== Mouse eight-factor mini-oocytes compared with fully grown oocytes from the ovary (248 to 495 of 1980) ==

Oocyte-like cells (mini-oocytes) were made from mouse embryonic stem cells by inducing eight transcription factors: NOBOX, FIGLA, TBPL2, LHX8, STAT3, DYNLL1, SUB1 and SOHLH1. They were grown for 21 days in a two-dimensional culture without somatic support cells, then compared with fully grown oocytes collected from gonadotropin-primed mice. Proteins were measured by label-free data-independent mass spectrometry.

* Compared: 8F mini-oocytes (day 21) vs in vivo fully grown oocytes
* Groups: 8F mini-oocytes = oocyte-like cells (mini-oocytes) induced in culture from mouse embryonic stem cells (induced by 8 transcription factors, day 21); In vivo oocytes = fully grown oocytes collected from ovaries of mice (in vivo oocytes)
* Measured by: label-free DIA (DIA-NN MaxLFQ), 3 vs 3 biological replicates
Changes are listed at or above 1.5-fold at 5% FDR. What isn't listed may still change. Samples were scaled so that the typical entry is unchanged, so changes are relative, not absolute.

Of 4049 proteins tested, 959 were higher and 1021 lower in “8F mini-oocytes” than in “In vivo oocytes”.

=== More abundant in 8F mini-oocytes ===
gene	name	fold
Rtf1	RNA polymerase-associated protein RTF1 homolog	5.8×
Plpbp	Pyridoxal phosphate homeostasis protein	5.8×
Rnf11	RING finger protein 11	5.8×
Zp3	Zona pellucida sperm-binding protein 3	5.7×
Dsp	Desmoplakin	5.7×
Pls3	Plastin-3	5.7×
Hnrnpu	Heterogeneous nuclear ribonucleoprotein U	5.7×
Ewsr1	RNA-binding protein EWS	5.7×
Dpysl3	Dihydropyrimidinase-like 3	5.6×
Taco1	Translational activator of cytochrome c oxidase 1	5.6×
Pkp2	Plakophilin-2	5.6×
Crybg3	Beta-gamma crystallin domain containing 3	5.6×
Xxylt1	Xyloside xylosyltransferase 1	5.6×
Tgfbr1	TGF-beta receptor type-1	5.6×
Dpp7	Dipeptidyl peptidase 2	5.6×
Grb10	Growth factor receptor-bound protein 10	5.5×
Mpdu1	Mannose-P-dolichol utilization defect 1 protein	5.4×
Sfxn1	Sideroflexin-1	5.4×
Bcat2	Branched-chain-amino-acid aminotransferase, mitochondrial	5.4×
Gga2	ADP-ribosylation factor-binding protein GGA2	5.4×
Mov10	RNA helicase	5.4×
Med24	Mediator of RNA polymerase II transcription subunit 24	5.4×
Cdkn1b	Cyclin-dependent kinase inhibitor 1B	5.3×
Qrsl1	Glutamyl-tRNA(Gln) amidotransferase subunit A, mitochondrial	5.3×
Idh2	Isocitrate dehydrogenase [NADP], mitochondrial	5.3×
Dag1	Dystroglycan 1	5.3×
Caprin1	Caprin-1	5.3×
Pdp2	[Pyruvate dehydrogenase [acetyl-transferring]]-phosphatase 2, mitochondrial	5.2×
Ezr	Ezrin	5.2×
Myef2	Myelin expression factor 2	5.2×
Irf3	Interferon regulatory factor 3	5.2×
Cd9	CD9 antigen	5.2×
Prep	Prolyl endopeptidase	5.1×
Nono	Non-POU domain-containing octamer-binding protein	5.1×
Ptbp1	Polypyrimidine tract-binding protein 1	5.1×
Isca2	Iron-sulfur cluster assembly 2 homolog, mitochondrial	5.1×
Tbk1	Serine/threonine-protein kinase TBK1	5.1×
Naglu	Alpha-N-acetylglucosaminidase	5.1×
Matr3	Matrin-3	5×
Dock5	Dedicator of cytokinesis protein 5	5×
H2-D1	Histocompatibility 2, D region locus 1	5×
Oplah	5-oxoprolinase	4.9×
Cndp2	Cytosolic non-specific dipeptidase	4.9×
Trrap	Transformation/transcription domain-associated protein	4.9×
Dennd11	DENN domain-containing protein 11	4.9×
Smarce1	SWI/SNF-related matrix-associated actin-dependent regulator of chromatin subfamily E member 1	4.9×
Lap3	Cytosol aminopeptidase	4.9×
Nat10	RNA cytidine acetyltransferase	4.8×
Arpc5	Actin-related protein 2/3 complex subunit 5	4.8×
Esyt2	Extended synaptotagmin-2	4.8×
Srp14	Signal recognition particle 14 kDa protein	4.8×
Acy1	Aminoacylase-1	4.8×
Dock1	Dedicator of cytokinesis protein 1	4.8×
Lpin1	phosphatidate phosphatase	4.8×
Prrc1	Protein PRRC1	4.8×
Ptpn12	Tyrosine-protein phosphatase non-receptor type 12	4.8×
Ctnnbl1	Beta-catenin-like protein 1	4.8×
Mpc2	Mitochondrial pyruvate carrier 2	4.7×
Dock6	Dedicator of cytokinesis protein 6	4.7×
Dis3	Exosome complex exonuclease RRP44	4.7×
Src	Proto-oncogene tyrosine-protein kinase Src	4.7×
Zfr	Zinc finger RNA-binding protein	4.6×
Dnajc21	DnaJ homolog subfamily C member 21	4.6×
Rhob	Rho-related GTP-binding protein RhoB	4.6×
Fdps	Farnesyl pyrophosphate synthase	4.5×
Enpp4	Bis(5'-adenosyl)-triphosphatase enpp4	4.5×
Galk1	Galactokinase	4.5×
Bax	BCL2-associated X protein	4.5×
Afg2b	ATPase family gene 2 protein homolog B	4.5×
Fbl	rRNA 2'-O-methyltransferase fibrillarin	4.5×
FAM120A	Constitutive coactivator of PPAR-gamma-like protein 1	4.5×
Ccar1	Cell division cycle and apoptosis regulator protein 1	4.4×
Npm1	Nucleophosmin	4.4×
Trim27	Zinc finger protein RFP	4.4×
Phactr4	Phosphatase and actin regulator 4	4.4×
Gba2	Non-lysosomal glucosylceramidase	4.4×
Padi2	Protein-arginine deiminase type-2	4.4×
Tln1	Talin-1	4.4×
Hnrnpm	Heterogeneous nuclear ribonucleoprotein M	4.4×
Man2a1	Alpha-mannosidase 2	4.4×
Ldha	L-lactate dehydrogenase A chain	4.3×
Dhcr7	7-dehydrocholesterol reductase	4.3×
Stat1	Signal transducer and activator of transcription	4.3×
Farp2	FERM, ARHGEF and pleckstrin domain-containing protein 2	4.3×
Prkar2b	cAMP-dependent protein kinase type II-beta regulatory subunit	4.2×
Lnpep	Leucyl-cystinyl aminopeptidase	4.2×
Tcirg1	V-type proton ATPase subunit a	4.2×
Tns2	Tensin-2	4.2×
Agk	Acylglycerol kinase, mitochondrial	4.2×
Ptgfrn	Prostaglandin F2 receptor negative regulator	4.2×
Tbl3	Transducin beta-like protein 3	4.2×
B4galnt2	Beta-1,4 N-acetylgalactosaminyltransferase 2	4.2×
Serpinh1	Serpin H1	4.2×
Yars1	Tyrosine--tRNA ligase, cytoplasmic	4.2×
Mrps24	Small ribosomal subunit protein uS3m	4.1×
Deptor	DEP domain-containing mTOR-interacting protein	4.1×
Ints1	Integrator complex subunit 1	4.1×
Tbc1d23	TBC1 domain family member 23	4.1×
Zwint	Outer kinetochore KNL1 complex subunit ZWINT	4.1×
Rsl1d1	Ribosomal L1 domain-containing protein 1	4.1×
Ddhd1	DDHD domain containing 1	4.1×
Cpeb3	Cytoplasmic polyadenylation element binding protein 3	4×
Rbm39	RNA-binding protein 39	4×
Ehd1	EH domain-containing protein 1	4×
Ilvbl	2-hydroxyacyl-CoA lyase 2	4×
Pgap1	GPI inositol-deacylase	4×
Khdrbs3	KH domain-containing, RNA-binding, signal transduction-associated protein 3	4×
Cdc5l	Cell division cycle 5-like protein	4×
Swap70	Switch-associated protein 70	4×
Ppil4	Peptidyl-prolyl cis-trans isomerase-like 4	3.9×
Mrpl28	Large ribosomal subunit protein bL28m	3.9×
Trim71	E3 ubiquitin-protein ligase TRIM71	3.9×
Snx6	Sorting nexin-6	3.9×
Mrpl49	Large ribosomal subunit protein mL49	3.9×

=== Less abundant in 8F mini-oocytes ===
gene	protein	fold
Pank2	Pantothenate kinase 2, mitochondrial	6.7×
Add1	Alpha-adducin	6.6×
Styk1	Tyrosine-protein kinase STYK1	6.5×
Tacc2	Transforming, acidic coiled-coil containing protein 2	6.5×
Rab27a	Ras-related protein Rab-27A	6.5×
Arap2	Arf-GAP with Rho-GAP domain, ANK repeat and PH domain-containing protein 2	6.5×
Otub2	ubiquitinyl hydrolase 1	6.5×
Fxr2	FMR1 autosomal homolog 2	6.4×
Nin	Ninein	6.4×
Camk2g	calcium/calmodulin-dependent protein kinase	6.4×
Dppa5a	Developmental pluripotency-associated protein 5A	6.4×
Fam177a1	Protein FAM177A1	6.3×
Gpx6	Glutathione peroxidase 6	6.3×
Polr2d	DNA-directed RNA polymerase II subunit RPB4	6.3×
Rad54b	DNA repair and recombination protein RAD54B	6.2×
Spdl1	Protein Spindly	6.2×
Tuba1c	Tubulin alpha-1C chain	6.1×
Rpe	Ribulose-phosphate 3-epimerase	6.1×
Cox7a2	Cytochrome c oxidase subunit 7A2, mitochondrial	6.1×
Myo1b	Unconventional myosin-Ib	6.1×
Fbxw24	F-box and WD-40 domain protein 24	6×
Itpr1	Inositol 1,4,5-trisphosphate-gated calcium channel ITPR1	6×
Lnx2	Ligand of Numb protein X 2	6×
Pramel15	PRAME like 15	5.9×
Kctd3	BTB/POZ domain-containing protein KCTD3	5.9×
Surf4	Surfeit locus protein 4	5.9×
Cd164l2	CD164 sialomucin-like 2 protein	5.9×
Fhod3	FH1/FH2 domain-containing protein 3	5.9×
Gyg1	Glycogenin-1	5.9×
Ppef1	Serine/threonine-protein phosphatase with EF-hands 1	5.9×
Eps8	Epidermal growth factor receptor kinase substrate 8	5.9×
Dlst	Dihydrolipoyllysine-residue succinyltransferase component of 2-oxoglutarate dehydrogenase complex, mitochondrial	5.8×
Ap1m2	AP-1 complex subunit mu-2	5.7×
Miox	Inositol oxygenase	5.6×
Npm2	Nucleoplasmin-2	5.6×
Psmf1	Proteasome inhibitor PI31 subunit	5.6×
E2f4	Transcription factor E2F4	5.6×
Slc7a6os	Probable RNA polymerase II nuclear localization protein SLC7A6OS	5.6×
Fam151a	Protein FAM151A	5.6×
Ap2b1	AP-2 complex subunit beta	5.6×
Ero1b	Endoplasmic reticulum oxidoreductase 1 beta	5.6×
Chd9	Chromodomain-helicase-DNA-binding protein 9	5.5×
Rhpn2	Rhophilin-2	5.5×
Rufy1	RUN and FYVE domain-containing protein 1	5.4×
Uvrag	UV radiation resistance-associated protein	5.4×
Akr1b1	Aldo-keto reductase family 1 member B1	5.4×
Nlrp4e	NACHT, LRR and PYD domains-containing protein 4E	5.4×
Skp1	S-phase kinase-associated protein 1	5.4×
Wdhd1	WD repeat and HMG-box DNA-binding protein 1	5.4×
Wee2	Wee1-like protein kinase 2	5.3×
Ggct	Gamma-glutamylcyclotransferase	5.3×
Smpdl3b	Acid sphingomyelinase-like phosphodiesterase 3b	5.3×
Tacc3	Transforming acidic coiled-coil-containing protein 3	5.3×
Tyms	Thymidylate synthase	5.3×
Ube2g1	Ubiquitin-conjugating enzyme E2 G1	5.3×
Mfge8	Lactadherin	5.2×
Specc1l	Cytospin-A	5.2×
Nlrp4b	NACHT, LRR and PYD domains-containing protein 4B	5.2×
Crip2	Cysteine-rich protein 2	5.2×
Kbtbd7	Kelch repeat and BTB (POZ) domain containing 7	5.2×
Pecr	Peroxisomal trans-2-enoyl-CoA reductase	5.2×
Pecam1	Platelet endothelial cell adhesion molecule	5.1×
Pld1	Phospholipase D1	5.1×
Ergic3	Endoplasmic reticulum-Golgi intermediate compartment protein 3	5.1×
Pttg1ip	Pituitary tumor-transforming gene 1 protein-interacting protein	5.1×
Atp5me	ATP synthase F(0) complex subunit e, mitochondrial	5.1×
Kdm2b	Lysine-specific demethylase 2B	5×
Rsc1a1	Regulatory solute carrier protein family 1 member 1	5×
Ubac2	Ubiquitin-associated domain-containing protein 2	5×
Scarb1	Scavenger receptor class B member 1	5×
Adgrg1	Adhesion G-protein coupled receptor G1	4.9×
Cdr2	Cerebellar degeneration-related protein 2	4.9×
Cenpe	Centromere-associated protein E	4.9×
Vma22	Vacuolar ATPase assembly protein VMA22	4.9×
Carhsp1	Calcium-regulated heat stable protein 1	4.9×
Nlrp4f	NACHT, LRR and PYD domains-containing protein 4F	4.9×
Pin1rt1	Peptidyl-prolyl cis-trans isomerase	4.9×
Ttyh3	Protein tweety homolog 3	4.8×
Aco1	Cytoplasmic aconitate hydratase	4.8×
Igsf3	Immunoglobulin superfamily member 3	4.8×
Brme1	Break repair meiotic recombinase recruitment factor 1	4.8×
Rragc	Ras-related GTP-binding protein C	4.8×
Degs1	Sphingolipid delta(4)-desaturase DES1	4.7×
Rnf114	E3 ubiquitin-protein ligase RNF114	4.7×
Gnpda2	Glucosamine-6-phosphate deaminase 2	4.7×
Ern1	Serine/threonine-protein kinase/endoribonuclease IRE1	4.7×
Rdh11	Retinol dehydrogenase 11	4.6×
Tmem106c	Transmembrane protein 106C	4.6×
Rdh12	Retinol dehydrogenase 12	4.5×
Tulp3	Tubby-related protein 3	4.5×
Stbd1	Starch-binding domain-containing protein 1	4.5×
Rimkla	N-acetylaspartylglutamate synthase A	4.5×
Pla2g4c	Cytosolic phospholipase A2 gamma	4.5×
Ppme1	Protein phosphatase methylesterase 1	4.5×
Anxa7	Annexin A7	4.5×
Plekhg3	Pleckstrin homology domain-containing family G member 3	4.4×
Spag1	Sperm-associated antigen 1	4.4×
Fmo5	Flavin-containing monooxygenase 5	4.4×
Knstrn	Small kinetochore-associated protein	4.4×
Trim36	E3 ubiquitin-protein ligase Trim36	4.4×
Snx16	Sorting nexin-16	4.3×
Bin2	Bridging integrator 2	4.3×
Crybg1	Crystallin beta-gamma domain containing 1	4.3×
Bscl2	Seipin	4.3×
Fahd2a	Oxaloacetate tautomerase Fahd2a, mitochondrial	4.3×
Diaph1	Protein diaphanous homolog 1	4.2×
Czib	CXXC motif containing zinc binding protein	4.2×
Natd1	Protein NATD1	4.2×
Atg5	Autophagy protein 5	4.2×
Cd36	Platelet glycoprotein 4	4.2×
Naa30	N-alpha-acetyltransferase 30	4.2×
Ahsa1	Activator of 90 kDa heat shock protein ATPase homolog 1	4.2×
Rims2	Regulating synaptic membrane exocytosis protein 2	4.2×
Tmed9	Transmembrane emp24 domain-containing protein 9	4.1×

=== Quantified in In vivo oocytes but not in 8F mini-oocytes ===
gene	protein	replicates_detected
Q922C1	Uncharacterized protein C19orf44 homolog	3/3
Rab33a	Ras-related protein Rab-33A	3/3
Axin2	Axin-2	3/3
Cdh2	Cadherin-2	3/3
Eola1	Protein EOLA1	3/3
Klhl2	Kelch-like protein 2	3/3
Fbxo45	F-box/SPRY domain-containing protein 1	3/3
Mrpl40	Large ribosomal subunit protein mL40	3/3
Gapdhs	Glyceraldehyde-3-phosphate dehydrogenase, testis-specific	3/3
Lrp6	Low-density lipoprotein receptor-related protein	3/3
Aurka	Aurora kinase A	3/3
Zftraf1	Zinc finger TRAF-type-containing protein 1	3/3
Usp43	Ubiquitin carboxyl-terminal hydrolase 43	3/3
Slc26a9	Solute carrier family 26 member 9	3/3
Lsm11	U7 snRNA-associated Sm-like protein LSm11	3/3
Polm	DNA-directed DNA/RNA polymerase mu	3/3
Rnf113a2	Ring finger protein 113A2	3/3
Mtus2	Microtubule-associated tumor suppressor candidate 2 homolog	3/3
Rfx2	DNA-binding protein RFX2	3/3
2700097O09Rik	RIKEN cDNA 2700097O09 gene	3/3